== Zea mays ZEAMMB73_Zm00001d036835 Peroxidase ==

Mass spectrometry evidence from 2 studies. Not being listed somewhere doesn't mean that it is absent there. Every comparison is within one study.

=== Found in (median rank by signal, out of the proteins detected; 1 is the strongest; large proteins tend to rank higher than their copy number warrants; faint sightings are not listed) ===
* root | no. 930 of 2200 (1 study)

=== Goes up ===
* leaves of drought-sensitive popcorn inbred line L61 (Zea mays var. everta) | water stress vs well-watered | quantified only in sensitive stressed (n=3)
* leaves of drought-tolerant popcorn inbred line L71 (Zea mays var. everta) | water stress vs well-watered | quantified only in tolerant stressed (n=3)